**Homo sapiens RING finger protein 112 (RNF112)**

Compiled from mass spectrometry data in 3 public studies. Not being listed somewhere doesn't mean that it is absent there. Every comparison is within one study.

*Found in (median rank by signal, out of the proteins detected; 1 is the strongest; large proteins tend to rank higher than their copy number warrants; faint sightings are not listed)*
* pelvis bone marrow	no. 74 of 5500 (1 study)
* vertebra bone marrow	no. 110 of 5400 (1 study)
* skull bone marrow	no. 130 of 4300 (1 study)
* pelvis	no. 280 of 5400 (1 study)
* vertebra	no. 400 of 5700 (1 study)
* skull	no. 470 of 5100 (1 study)
* prefrontal cortex	no. 5500 of 8500 (1 study)

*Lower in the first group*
* differentiation for 10 days vs undifferentiated, wild type, in human SH-SY5Y neuroblastoma cells: 2.6-fold (n=3)